**OBGL – GTP-binding protein OBGC, chloroplastic in Arabidopsis thaliana**

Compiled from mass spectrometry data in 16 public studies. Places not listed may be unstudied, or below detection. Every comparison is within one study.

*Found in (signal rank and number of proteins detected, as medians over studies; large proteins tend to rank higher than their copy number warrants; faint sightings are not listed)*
- leaf; rank 1800 of 3100 (1 study)
- whole plant; rank 2400 of 4900 (3 studies, 720 to 2600)
- seedling; rank 2700 of 6000 (6 studies, 1200 to 3700)

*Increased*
- imbibed (48 h) vs after-ripened seeds, monosomal fraction — seeds of Arabidopsis thaliana accession Col-0 — quantified only in Col IM mono (n=3)
- clpc1 mutant vs wild type — seedlings of Arabidopsis thaliana Col-0 — 8-fold (n=3)
- gun1-101 clpc1 double mutant (20 days) vs wild type (11 days) — seedlings of Arabidopsis thaliana Col-0 — 6.3-fold (n=3)
- 24 h white light vs 0 h (etiolated) — whole seedlings of Arabidopsis thaliana Col-0 grown 3 days in the dark — 1.7-fold (n=3)
- 72 h white light vs 0 h (etiolated) — whole seedlings of Arabidopsis thaliana Col-0 grown 3 days in the dark — 1.6-fold (n=3)
- 96 h white light vs 0 h (etiolated) — whole seedlings of Arabidopsis thaliana Col-0 grown 3 days in the dark — 1.6-fold (n=3)
- bpg2-2 mutant vs wild type — 3-day-old Arabidopsis thaliana seedlings — 2.8-fold (n=3)
- proUBQ10::sfGFP-MfnG (OMY-producing) vs wild type — shoots of 14-day-old Arabidopsis thaliana seedlings grown on MS Gelzan plates — 2-fold (n=3)

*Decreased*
- cycloheximide (24 h) vs no cycloheximide (24 h), wild type — 15-day-old Arabidopsis thaliana Col-0 seedlings grown on MS agar with 1% sucrose — 1.9-fold (n=5)
- carbon starvation vs control with carbon — Arabidopsis thaliana Col-0 plants — 2-fold (n=4)
- nitrogen starvation vs control with nitrogen — Arabidopsis thaliana Col-0 plants — 8.7-fold (n=4)
- carbon starvation vs control with carbon, in atg5 knockout — Arabidopsis thaliana plants — 3.5-fold (n=4)
- nitrogen starvation vs control with nitrogen, in atg5 knockout — Arabidopsis thaliana plants — 3.7-fold (n=4); this study has 4 more such comparisons

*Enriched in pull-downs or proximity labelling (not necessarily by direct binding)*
- UV crosslinked vs non-crosslinked oligo(dT) capture — oligo(dT) RNA interactome capture pull-downs from leaves of mature Arabidopsis thaliana Col-0 plants — 5.3-fold (n=4)
- ACINUS-VENUS-TurboID pull-down vs YFP-TurboID control pull-down — anti-GFP pull-downs from total extracts of 10-day-old Arabidopsis thaliana seedlings — 3.3-fold (n=3)